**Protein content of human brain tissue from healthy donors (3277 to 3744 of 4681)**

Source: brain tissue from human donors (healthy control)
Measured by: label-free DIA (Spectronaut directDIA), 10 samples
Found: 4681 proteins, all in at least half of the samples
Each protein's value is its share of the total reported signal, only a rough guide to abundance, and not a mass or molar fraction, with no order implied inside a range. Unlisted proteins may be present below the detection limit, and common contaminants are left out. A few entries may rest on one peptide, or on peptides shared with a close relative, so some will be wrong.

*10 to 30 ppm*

| symbol | description |
| --- | --- |
| AAMDC | Mth938 domain-containing protein |
| ABCC8 | ATP-binding cassette sub-family C member 8 |
| ABCG2 | Broad substrate specificity ATP-binding cassette transporter ABCG2 |
| ABI3 | ABI gene family member 3 |
| ACE | Angiotensin-converting enzyme |
| ADSS1 | Adenylosuccinate synthetase isozyme 1 |
| ALG9 | Alpha-1,2-mannosyltransferase ALG9 |
| ANAPC4 | Anaphase-promoting complex subunit 4 |
| ARFGAP3 | ADP-ribosylation factor GTPase-activating protein 3 |
| ARHGAP44 | Rho GTPase-activating protein 44 |
| ARHGEF11 | Rho guanine nucleotide exchange factor 11 |
| ARHGEF4 | Rho guanine nucleotide exchange factor 4 |
| ARMH3 | Armadillo-like helical domain-containing protein 3 |
| ATPAF2 | ATP synthase mitochondrial F1 complex assembly factor 2 |
| ATXN2 | Ataxin-2 |
| BAD | Bcl2-associated agonist of cell death |
| BAG3 | BAG family molecular chaperone regulator 3 |
| BCCIP | BRCA2 and CDKN1A-interacting protein |
| BCL2 | Apoptosis regulator Bcl-2 |
| CAMSAP1 | Calmodulin-regulated spectrin-associated protein 1 |
| CAV1 | Caveolin-1 |
| CCZ1B/CCZ1 | Vacuolar fusion protein CCZ1 homolog B |
| CFAP52 | Cilia- and flagella-associated protein 52 |
| CMTR1 | Cap-specific mRNA (nucleoside-2'-O-)-methyltransferase 1 |
| CNBP | CCHC-type zinc finger nucleic acid binding protein |
| CNOT7 | CCR4-NOT transcription complex subunit 7 |
| COG8 | Conserved oligomeric Golgi complex subunit 8 |
| CRYBG3 | Very large A-kinase anchor protein |
| CTIF | CBP80/20-dependent translation initiation factor |
| CUEDC1 | CUE domain-containing protein 1 |
| DGKI | Diacylglycerol kinase iota |
| DHTKD1 | 2-oxoadipate dehydrogenase complex component E1 |
| DMXL1 | DmX-like protein 1 |
| DNMT1 | DNA (cytosine-5)-methyltransferase 1 |
| EFHD1 | EF-hand domain-containing protein D1 |
| ELL | RNA polymerase II elongation factor ELL |
| EMC9 | ER membrane protein complex subunit 9 |
| EMP3 | Epithelial membrane protein 3 |
| FAM131B | Protein FAM131B |
| FBXO44 | F-box only protein 44 |
| FBXW9 | F-box/WD repeat-containing protein 9 |
| FKBP8 | Peptidyl-prolyl cis-trans isomerase FKBP8 |
| FPGT | Fucose-1-phosphate guanylyltransferase |
| FXR1 | RNA-binding protein FXR1 |
| G6PC3 | Glucose-6-phosphatase 3 |
| GAB1 | GRB2-associated-binding protein 1 |
| GFPT1 | Glutamine--fructose-6-phosphate aminotransferase [isomerizing] 1 |
| GJC2 | Gap junction gamma-2 protein |
| GLS2 | Glutaminase liver isoform, mitochondrial |
| GOLGB1 | Golgin subfamily B member 1 |
| GPN1 | GPN-loop GTPase 1 |
| GRIK2 | Glutamate receptor ionotropic, kainate 2 |
| HMGCLL1 | 3-hydroxy-3-methylglutaryl-CoA lyase, cytoplasmic |
| HPCA | Neuron-specific calcium-binding protein hippocalcin |
| HRC | Sarcoplasmic reticulum histidine-rich calcium-binding protein |
| HSP90AA4P | Putative heat shock protein HSP 90-alpha A4 |
| IL1RAPL1 | Interleukin-1 receptor accessory protein-like 1 |
| IRF2BP1 | Interferon regulatory factor 2-binding protein 1 |
| KCND2 | A-type voltage-gated potassium channel KCND2 |
| KCTD1 | BTB/POZ domain-containing protein KCTD1 |
| KCTD7 | BTB/POZ domain-containing protein KCTD7 |
| KHDRBS2 | KH domain-containing, RNA-binding, signal transduction-associated protein 2 |
| KLHL9 | Kelch-like protein 9 |
| KTI12 | Protein KTI12 homolog |
| LGALS8 | Galectin-8 |
| LTC4S | Leukotriene C4 synthase |
| LUC7L3 | Luc7-like protein 3 |
| MAVS | Mitochondrial antiviral-signaling protein |
| MMS19 | MMS19 nucleotide excision repair protein homolog |
| MPC1 | Mitochondrial pyruvate carrier 1 |
| MRPL16 | Large ribosomal subunit protein uL16m |
| MRPL4 | Large ribosomal subunit protein uL4m |
| MRPL45 | Large ribosomal subunit protein mL45 |
| MTA2 | Metastasis-associated protein MTA2 |
| MYO1E | Unconventional myosin-Ie |
| NASP | Nuclear autoantigenic sperm protein |
| NDUFA4L2 | NADH dehydrogenase [ubiquinone] 1 alpha subcomplex subunit 4-like 2 |
| NIPA1 | Magnesium transporter NIPA1 |
| OGFR | Opioid growth factor receptor |
| OSBPL11 | Oxysterol-binding protein-related protein 11 |
| PACSIN3 | Protein kinase C and casein kinase substrate in neurons protein 3 |
| PANK1 | Pantothenate kinase 1 |
| PGK2 | Phosphoglycerate kinase 2 |
| PHACTR1 | Phosphatase and actin regulator 1 |
| PHACTR3 | Phosphatase and actin regulator 3 |
| PHKA2 | Phosphorylase b kinase regulatory subunit alpha, liver isoform |
| PIK3R1 | Phosphatidylinositol 3-kinase regulatory subunit alpha |
| PIP5KL1 | Phosphatidylinositol 4-phosphate 5-kinase-like protein 1 |
| PIPOX | Peroxisomal sarcosine oxidase |
| PLA2G4C | Cytosolic phospholipase A2 gamma |
| PLAAT3 | Phospholipase A and acyltransferase 3 |
| PPFIBP2 | Liprin-beta-2 |
| PPM1G | Protein phosphatase 1G |
| PPP1R12B | Protein phosphatase 1 regulatory subunit 12B |
| PPP1R12C | Protein phosphatase 1 regulatory subunit 12C |
| PQBP1 | Polyglutamine-binding protein 1 |
| PREX1 | Phosphatidylinositol 3,4,5-trisphosphate-dependent Rac exchanger 1 protein |
| PRPF6 | Pre-mRNA-processing factor 6 |
| PXMP2 | Peroxisomal membrane protein 2 |
| RALGAPA1 | Ral GTPase-activating protein subunit alpha-1 |
| RALY | RNA-binding protein Raly |
| RANBP3 | Ran-binding protein 3 |
| RASA2 | Ras GTPase-activating protein 2 |
| RBM10 | RNA-binding protein 10 |
| RBM17 | Splicing factor 45 |
| RNF122 | RING finger protein 122 |
| ROMO1 | Reactive oxygen species modulator 1 |
| RPAP1 | RNA polymerase II-associated protein 1 |
| RPL39/RPL39P5 | Large ribosomal subunit protein eL39 |
| RPL8 | Large ribosomal subunit protein uL2 |
| RSBN1L | Lysine-specific demethylase RSBN1L |
| RYR3 | Ryanodine receptor 3 |
| SFT2D2 | Vesicle transport protein SFT2B |
| SGCD | Delta-sarcoglycan |
| SGSH | N-sulphoglucosamine sulphohydrolase |
| SH3BP1 | SH3 domain-binding protein 1 |
| SLC25A42 | Mitochondrial coenzyme A transporter SLC25A42 |
| SLC38A7 | Sodium-coupled neutral amino acid transporter 7 |
| SMARCC2 | SWI/SNF complex subunit SMARCC2 |
| SMARCE1 | SWI/SNF-related matrix-associated actin-dependent regulator of chromatin subfamily E member 1 |
| SMG9 | Nonsense-mediated mRNA decay factor SMG9 |
| SNX7 | Sorting nexin-7 |
| SNX8 | Sorting nexin-8 |
| SPAM1 | Hyaluronidase PH-20 |
| SPECC1L | Cytospin-A |
| SPHK2 | Sphingosine kinase 2 |
| SPPL2B | Signal peptide peptidase-like 2B |
| SRCIN1 | SRC kinase signaling inhibitor 1 |
| STAMBP | STAM-binding protein |
| SYDE1 | Rho GTPase-activating protein SYDE1 |
| TARS2 | Threonine--tRNA ligase, mitochondrial |
| TATDN2 | 3'-5' RNA nuclease TATDN2 |
| TAX1BP1 | Tax1-binding protein 1 |
| TCF20 | Transcription factor 20 |
| THOC5 | THO complex subunit 5 |
| TIAM1 | Rho guanine nucleotide exchange factor TIAM1 |
| TLE1 | Transducin-like enhancer protein 1 |
| TMC6 | Transmembrane channel-like protein 6 |
| TMEM143 | Transmembrane protein 143 |
| TRIOBP | TRIO and F-actin-binding protein |
| TRMT11 | tRNA (guanine(10)-N(2))-methyltransferase TRMT11 |
| TTC28 | Tetratricopeptide repeat protein 28 |
| TUB | Tubby protein homolog |
| TXNDC9 | Thioredoxin domain-containing protein 9 |
| UBA2 | SUMO-activating enzyme subunit 2 |
| UBE2G1 | Ubiquitin-conjugating enzyme E2 G1 |
| UCHL3 | Ubiquitin carboxyl-terminal hydrolase isozyme L3 |
| ULK4 | Serine/threonine-protein kinase ULK4 |
| USP39 | Ubiquitin carboxyl-terminal hydrolase 39 |
| UTP25 | U3 small nucleolar RNA-associated protein 25 homolog |
| VPS39 | Vam6/Vps39-like protein |
| XPO6 | Exportin-6 |
| YIPF4 | Protein YIPF4 |
| ZFHX3 | Zinc finger homeobox protein 3 |
| ZFPL1 | Zinc finger protein-like 1 |

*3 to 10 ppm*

| gene name | protein name |
| --- | --- |
| ACADL | Long-chain specific acyl-CoA dehydrogenase, mitochondrial |
| ACOT11 | Acyl-coenzyme A thioesterase 11 |
| ADCK1 | AarF domain-containing protein kinase 1 |
| ADCY6 | Adenylate cyclase type 6 |
| AFP | Alpha-fetoprotein |
| AHCTF1 | Protein ELYS |
| AIMP2 | Aminoacyl tRNA synthase complex-interacting multifunctional protein 2 |
| ALDH16A1 | Aldehyde dehydrogenase family 16 member A1 |
| APBA1 | Amyloid-beta A4 precursor protein-binding family A member 1 |
| ARAP3 | Arf-GAP with Rho-GAP domain, ANK repeat and PH domain-containing protein 3 |
| ARHGAP12 | Rho GTPase-activating protein 12 |
| ARHGAP21 | Rho GTPase-activating protein 21 |
| ARHGAP35 | Rho GTPase-activating protein 35 |
| ARHGEF9 | Rho guanine nucleotide exchange factor 9 |
| ARRDC1 | Arrestin domain-containing protein 1 |
| ASIC2 | Acid-sensing ion channel 2 |
| ASNS | Asparagine synthetase [glutamine-hydrolyzing] |
| ATG13 | Autophagy-related protein 13 |
| ATG2B | Autophagy-related protein 2 homolog B |
| ATG4C | Cysteine protease ATG4C |
| ATP6V1C2 | V-type proton ATPase subunit C 2 |
| ATXN3 | Ataxin-3 |
| B3GLCT | Beta-1,3-glucosyltransferase |
| BCAR1 | Breast cancer anti-estrogen resistance protein 1 |
| BCHE | Cholinesterase |
| BOD1L1 | Biorientation of chromosomes in cell division protein 1-like 1 |
| BORCS5 | BLOC-1-related complex subunit 5 |
| BRAF | Serine/threonine-protein kinase B-raf |
| C1orf43 | Protein C1orf43 |
| C2CD4C | C2 calcium-dependent domain-containing protein 4C |
| CAPN7 | Calpain-7 |
| CCSAP | Centriole, cilia and spindle-associated protein |
| CELF1 | CUGBP Elav-like family member 1 |
| CEMIP2 | Cell surface hyaluronidase CEMIP2 |
| CEP170B | Centrosomal protein of 170 kDa protein B |
| CHCHD2 | Coiled-coil-helix-coiled-coil-helix domain-containing protein 2 |
| CHD3 | Chromodomain-helicase-DNA-binding protein 3 |
| CHD7 | Chromodomain-helicase-DNA-binding protein 7 |
| CHKA | Choline kinase alpha |
| CHTOP | Chromatin target of PRMT1 protein |
| CLIP3 | CAP-Gly domain-containing linker protein 3 |
| CLPTM1L | Lipid scramblase CLPTM1L |
| CNNM1 | Metal transporter CNNM1 |
| CNOT2 | CCR4-NOT transcription complex subunit 2 |
| COBLL1 | Cordon-bleu protein-like 1 |
| CORO7 | Coronin-7 |
| CPTP | Ceramide-1-phosphate transfer protein |
| CREB1 | Cyclic AMP-responsive element-binding protein 1 |
| CRTC1 | CREB-regulated transcription coactivator 1 |
| CSDC2 | Cold shock domain-containing protein C2 |
| CSMD2 | CUB and sushi domain-containing protein 2 |
| CSNK1G2 | Casein kinase I isoform gamma-2 |
| CSTF1 | Cleavage stimulation factor subunit 1 |
| CTDNEP1 | CTD nuclear envelope phosphatase 1 |
| CTH | Cystathionine gamma-lyase |
| CYBC1 | Cytochrome b-245 chaperone 1 |
| CYP2C8 | Cytochrome P450 2C8 |
| CYP46A1 | Cholesterol 24-hydroxylase |
| DAGLA | Diacylglycerol lipase-alpha |
| DAGLB | Diacylglycerol lipase-beta |
| DAPK1 | Death-associated protein kinase 1 |
| DCAF6 | DDB1- and CUL4-associated factor 6 |
| DCAKD | Dephospho-CoA kinase domain-containing protein |
| DCTD | Deoxycytidylate deaminase |
| DDX24 | ATP-dependent RNA helicase DDX24 |
| DECR2 | Peroxisomal 2,4-dienoyl-CoA reductase [(3E)-enoyl-CoA-producing] |
| DEGS1 | Sphingolipid delta(4)-desaturase DES1 |
| DES | Desmin |
| DLGAP1 | Disks large-associated protein 1 |
| DNAJC2 | DnaJ homolog subfamily C member 2 |
| DOCK9 | Dedicator of cytokinesis protein 9 |
| DOLK | Dolichol kinase |
| DTD2 | D-aminoacyl-tRNA deacylase 2 |
| DUSP23 | Dual specificity protein phosphatase 23 |
| DYNLT1 | Dynein light chain Tctex-type 1 |
| DYSF | Dysferlin |
| EDF1 | Endothelial differentiation-related factor 1 |
| EEFSEC | Selenocysteine-specific elongation factor |
| EFR3A | Protein EFR3 homolog A |
| EIF2B3 | Translation initiation factor eIF2B subunit gamma |
| EIF4E3 | Eukaryotic translation initiation factor 4E type 3 |
| ELAPOR1 | Endosome/lysosome-associated apoptosis and autophagy regulator 1 |
| ELOC | Elongin-C |
| ELOVL1 | Very long chain fatty acid elongase 1 |
| EMC8 | ER membrane protein complex subunit 8 |
| EP300 | Histone acetyltransferase p300 |
| ERLIN2 | Erlin-2 |
| FAM114A1 | Protein NOXP20 |
| FAM169A | Soluble lamin-associated protein of 75 kDa |
| FBLL1 | RNA 2'-O-methyltransferase FBLL1 |
| FBXL15 | F-box/LRR-repeat protein 15 |
| FBXO41 | F-box only protein 41 |
| FBXO42 | F-box only protein 42 |
| FIG4 | Polyphosphoinositide phosphatase |
| FILIP1L | Filamin A-interacting protein 1-like |
| FNBP1L | Formin-binding protein 1-like |
| FNDC10 | Fibronectin type III domain-containing protein 10 |
| FOCAD | Focadhesin |
| FOXRED1 | FAD-dependent oxidoreductase domain-containing protein 1 |
| FUNDC1 | FUN14 domain-containing protein 1 |
| GABRA5 | Gamma-aminobutyric acid receptor subunit alpha-5 |
| GDPD2 | Glycerophosphoinositol inositolphosphodiesterase GDPD2 |
| GEMIN5 | Gem-associated protein 5 |
| GIGYF2 | GRB10-interacting GYF protein 2 |
| GLUD2 | Glutamate dehydrogenase 2, mitochondrial |
| GNA12 | Guanine nucleotide-binding protein subunit alpha-12 |
| GNAT3 | Guanine nucleotide-binding protein G(t) subunit alpha-3 |
| GNPNAT1 | Glucosamine 6-phosphate N-acetyltransferase |
| GOLGA5 | Golgin subfamily A member 5 |
| GPR89A/GPR89B | Golgi pH regulator A |
| GPT2 | Alanine aminotransferase 2 |
| GRSF1 | G-rich sequence factor 1 |
| GSTM4 | Glutathione S-transferase Mu 4 |
| GTF2B | Transcription initiation factor IIB |
| GTF2F1 | General transcription factor IIF subunit 1 |
| GTF2F2 | General transcription factor IIF subunit 2 |
| GTF3C2 | General transcription factor 3C polypeptide 2 |
| HCN1 | Potassium/sodium hyperpolarization-activated cyclic nucleotide-gated channel 1 |
| HDAC3 | Histone deacetylase 3 |
| HDLBP | Vigilin |
| HIGD2A | HIG1 domain family member 2A, mitochondrial |
| HNRNPLL | Heterogeneous nuclear ribonucleoprotein L-like |
| HOXD1 | Homeobox protein Hox-D1 |
| HS2ST1 | Heparan sulfate 2-O-sulfotransferase 1 |
| HSPA12B | Heat shock 70 kDa protein 12B |
| ICMT | Protein-S-isoprenylcysteine O-methyltransferase |
| IFIT5 | Interferon-induced protein with tetratricopeptide repeats 5 |
| IGSF9B | Protein turtle homolog B |
| INPP5J | Phosphatidylinositol 4,5-bisphosphate 5-phosphatase A |
| INTS1 | Integrator complex subunit 1 |
| IWS1 | Protein IWS1 homolog |
| JOSD2 | Josephin-2 |
| KCNJ9 | G protein-activated inward rectifier potassium channel 3 |
| KCNK4 | Potassium channel subfamily K member 4 |
| KCNQ2 | Potassium voltage-gated channel subfamily KQT member 2 |
| KCTD2 | BTB/POZ domain-containing protein KCTD2 |
| KDM1A | Lysine-specific histone demethylase 1A |
| KIAA1549 | UPF0606 protein KIAA1549 |
| KIDINS220 | Kinase D-interacting substrate of 220 kDa |
| LAMTOR4 | Ragulator complex protein LAMTOR4 |
| LDB1 | LIM domain-binding protein 1 |
| LIPE | Hormone-sensitive lipase |
| LMBR1 | Limb region 1 protein homolog |
| LMBRD1 | Lysosomal cobalamin transport escort protein LMBD1 |
| LPAR1 | Lysophosphatidic acid receptor 1 |
| LSM1 | U6 snRNA-associated Sm-like protein LSm1 |
| LUC7L2 | Putative RNA-binding protein Luc7-like 2 |
| METTL14 | N(6)-adenosine-methyltransferase non-catalytic subunit METTL14 |
| MIA2 | Melanoma inhibitory activity protein 2 |
| MIF4GD | MIF4G domain-containing protein |
| MLST8 | Target of rapamycin complex subunit LST8 |
| MMGT1 | ER membrane protein complex subunit 5 |
| MORF4L1 | Mortality factor 4-like protein 1 |
| MORF4L2 | Mortality factor 4-like protein 2 |
| MPHOSPH10 | U3 small nucleolar ribonucleoprotein protein MPP10 |
| MPP3 | MAGUK p55 subfamily member 3 |
| MRM3 | rRNA methyltransferase 3, mitochondrial |
| MRPL10 | Large ribosomal subunit protein uL10m |
| MRPL27 | Large ribosomal subunit protein bL27m |
| MRPL28 | Large ribosomal subunit protein bL28m |
| MRPL44 | Large ribosomal subunit protein mL44 |
| MTHFR | Methylenetetrahydrofolate reductase (NADPH) |
| MTREX | Exosome RNA helicase MTR4 |
| NAA80 | N-alpha-acetyltransferase 80 |
| NDC1 | Nucleoporin NDC1 |
| NDUFAF6 | NADH dehydrogenase (ubiquinone) complex I, assembly factor 6 |
| NHEJ1 | Non-homologous end-joining factor 1 |
| NKX2-6/NKX2-2/NKX2-3 | Homeobox protein Nkx-2.6 |
| NLRC5 | Protein NLRC5 |
| NMD3 | 60S ribosomal export protein NMD3 |
| NMNAT3 | Nicotinamide/nicotinic acid mononucleotide adenylyltransferase 3 |
| NMRAL1 | NmrA-like family domain-containing protein 1 |
| NRSN2 | Neurensin-2 |
| NSUN2 | RNA cytosine C(5)-methyltransferase NSUN2 |
| NUDT6 | Nucleoside diphosphate-linked moiety X motif 6 |
| NUDT9 | ADP-ribose pyrophosphatase, mitochondrial |
| NUP107 | Nuclear pore complex protein Nup107 |
| NUP133 | Nuclear pore complex protein Nup133 |
| NUP85 | Nuclear pore complex protein Nup85 |
| NWD2 | NACHT and WD repeat domain-containing protein 2 |
| OGT | UDP-N-acetylglucosamine--peptide N-acetylglucosaminyltransferase 110 kDa subunit |
| OPTN | Optineurin |
| OTOG | Otogelin |
| OXSM | 3-oxoacyl-[acyl-carrier-protein] synthase, mitochondrial |
| PAK4 | Serine/threonine-protein kinase PAK 4 |
| PANK3 | Pantothenate kinase 3 |
| PAPSS1 | Bifunctional 3'-phosphoadenosine 5'-phosphosulfate synthase 1 |
| PAQR4 | Progestin and adipoQ receptor family member 4 |
| PARG | Poly(ADP-ribose) glycohydrolase |
| PARS2 | Probable proline--tRNA ligase, mitochondrial |
| PFDN1 | Prefoldin subunit 1 |
| PHF14 | PHD finger protein 14 |
| PIK3CA | Phosphatidylinositol 4,5-bisphosphate 3-kinase catalytic subunit alpha isoform |
| PIP4P2 | Type 2 phosphatidylinositol 4,5-bisphosphate 4-phosphatase |
| PLAUR | Urokinase plasminogen activator surface receptor |
| PLEKHA1 | Pleckstrin homology domain-containing family A member 1 |
| PNMA6F | Paraneoplastic antigen Ma6F |
| POLR2C | DNA-directed RNA polymerase II subunit RPB3 |
| PPEF1 | Serine/threonine-protein phosphatase with EF-hands 1 |
| PPM1J | Protein phosphatase 1J |
| PPM1K | Protein phosphatase Mn(2+)-dependent 1K |
| PPP1R16A | Protein phosphatase 1 regulatory subunit 16A |
| PRKCI | Protein kinase C iota type |
| PRRC2A | Protein PRRC2A |
| PTMS | Parathymosin |
| PTPN2 | Tyrosine-protein phosphatase non-receptor type 2 |
| PTTG1IP | Pituitary tumor-transforming gene 1 protein-interacting protein |
| PUS7 | Pseudouridylate synthase 7 homolog |
| PYCR2 | Pyrroline-5-carboxylate reductase 2 |
| R3HCC1 | R3H and coiled-coil domain-containing protein 1 |
| RAB11FIP1 | Rab11 family-interacting protein 1 |
| RAB39B | Ras-related protein Rab-39B |
| RABGAP1L | Rab GTPase-activating protein 1-like |
| RAD21 | Double-strand-break repair protein rad21 homolog |
| RALGAPA2 | Ral GTPase-activating protein subunit alpha-2 |
| RALYL | RNA-binding Raly-like protein |
| RAPGEF6 | Rap guanine nucleotide exchange factor 6 |
| RBFOX1 | RNA binding protein fox-1 homolog 1 |
| RHOQ | Rho-related GTP-binding protein RhoQ |
| RHOT2 | Mitochondrial Rho GTPase 2 |
| RHOU | Rho-related GTP-binding protein RhoU |
| RIPOR1 | Rho family-interacting cell polarization regulator 1 |
| RPIA | Ribose-5-phosphate isomerase |
| RRM1 | Ribonucleoside-diphosphate reductase large subunit |
| RSRC2 | Arginine/serine-rich coiled-coil protein 2 |
| RUFY2 | RUN and FYVE domain-containing protein 2 |
| RUSC1 | AP-4 complex accessory subunit RUSC1 |
| S1PR5 | Sphingosine 1-phosphate receptor 5 |
| SATB1 | DNA-binding protein SATB1 |
| SDF2 | Stromal cell-derived factor 2 |
| SDF2L1 | Stromal cell-derived factor 2-like protein 1 |
| SERGEF | Secretion-regulating guanine nucleotide exchange factor |
| SGPL1 | Sphingosine-1-phosphate lyase 1 |
| SGTA | Small glutamine-rich tetratricopeptide repeat-containing protein alpha |
| SH3BP4 | SH3 domain-binding protein 4 |
| SHANK1 | SH3 and multiple ankyrin repeat domains protein 1 |
| SIPA1 | Signal-induced proliferation-associated protein 1 |
| SLC17A5 | Sialin |
| SLC1A1 | Excitatory amino acid transporter 3 |
| SLC22A15 | Solute carrier family 22 member 15 |
| SLC22A5 | Organic cation/carnitine transporter 2 |
| SLC25A15 | Mitochondrial ornithine transporter 1 |
| SLC25A33 | Solute carrier family 25 member 33 |
| SLC2A12 | Solute carrier family 2, facilitated glucose transporter member 12 |
| SLC2A6 | Solute carrier family 2, facilitated glucose transporter member 6 |
| SLC37A4 | Glucose-6-phosphate exchanger SLC37A4 |
| SLC43A3 | Equilibrative nucleobase transporter 1 |
| SLC4A3 | Anion exchange protein 3 |
| SLC5A3 | Sodium/myo-inositol cotransporter |
| SLC9A7 | Sodium/hydrogen exchanger 7 |
| SLCO3A1 | Solute carrier organic anion transporter family member 3A1 |
| SMC1A | Structural maintenance of chromosomes protein 1A |
| SMCHD1 | Structural maintenance of chromosomes flexible hinge domain-containing protein 1 |
| SMG1 | Serine/threonine-protein kinase SMG1 |
| SMIM12 | Small integral membrane protein 12 |
| SNW1 | SNW domain-containing protein 1 |
| SPATA33 | Spermatogenesis-associated protein 33 |
| SPHK1 | Sphingosine kinase 1 |
| SPRY2 | Protein sprouty homolog 2 |
| SPTLC1 | Serine palmitoyltransferase 1 |
| SRRM1 | Serine/arginine repetitive matrix protein 1 |
| STAT2 | Signal transducer and activator of transcription 2 |
| STAT6 | Signal transducer and activator of transcription 6 |
| STK32C | Serine/threonine-protein kinase 32C |
| SUPT4H1 | Transcription elongation factor SPT4 |
| SYAP1 | Synapse-associated protein 1 |
| TAB1 | TGF-beta-activated kinase 1 and MAP3K7-binding protein 1 |
| TBC1D4 | TBC1 domain family member 4 |
| TCOF1 | Treacle protein |
| TECTA | Alpha-tectorin |
| TENM4 | Teneurin-4 |
| TERF2 | Telomeric repeat-binding factor 2 |
| TERF2IP | Telomeric repeat-binding factor 2-interacting protein 1 |
| TFB1M | Dimethyladenosine transferase 1, mitochondrial |
| THUMPD3 | tRNA (guanine(6)-N(2))-methyltransferase THUMP3 |
| TLR10 | Toll-like receptor 10 |
| TMEM115 | Transmembrane protein 115 |
| TMEM164 | Transmembrane protein 164 |
| TMEM175 | Endosomal/lysosomal proton channel TMEM175 |
| TMEM186 | Transmembrane protein 186 |
| TMEM231 | Transmembrane protein 231 |
| TMEM259 | Membralin |
| TOP1 | DNA topoisomerase 1 |
| TPK1 | Thiamine pyrophosphokinase 1 |
| TPRKB | EKC/KEOPS complex subunit TPRKB |
| TRAPPC8 | Trafficking protein particle complex subunit 8 |
| TRIM65 | E3 ubiquitin-protein ligase TRIM65 |
| TRMT1 | tRNA (guanine(26)-N(2))-dimethyltransferase |
| TRMT112 | Multifunctional methyltransferase subunit TRM112-like protein |
| TRPV2 | Transient receptor potential cation channel subfamily V member 2 |
| TSPAN8 | Tetraspanin-8 |
| TTC39B | Tetratricopeptide repeat protein 39B |
| TUBGCP5 | Gamma-tubulin complex component 5 |
| TXLNG | Gamma-taxilin |
| UBAC1 | Ubiquitin-associated domain-containing protein 1 |
| UBAP2 | Ubiquitin-associated protein 2 |
| UBE2J1 | Ubiquitin-conjugating enzyme E2 J1 |
| UBE2Q1 | Ubiquitin-conjugating enzyme E2 Q1 |
| UBE3C | Ubiquitin-protein ligase E3C |
| UBTF | Nucleolar transcription factor 1 |
| UNG | Uracil-DNA glycosylase |
| USP32 | Ubiquitin carboxyl-terminal hydrolase 32 |
| VAMP4 | Vesicle-associated membrane protein 4 |
| VAMP5 | Vesicle-associated membrane protein 5 |
| VPS33B | Vacuolar protein sorting-associated protein 33B |
| VPS36 | Vacuolar protein-sorting-associated protein 36 |
| WARS2 | Tryptophan--tRNA ligase, mitochondrial |
| WDR5 | WD repeat-containing protein 5 |
| WWOX | WW domain-containing oxidoreductase |
| XKR4 | XK-related protein 4 |
| XPNPEP3 | Xaa-Pro aminopeptidase 3 |
| YY1 | Transcriptional repressor protein YY1 |
| ZRANB2 | Zinc finger Ran-binding domain-containing protein 2 |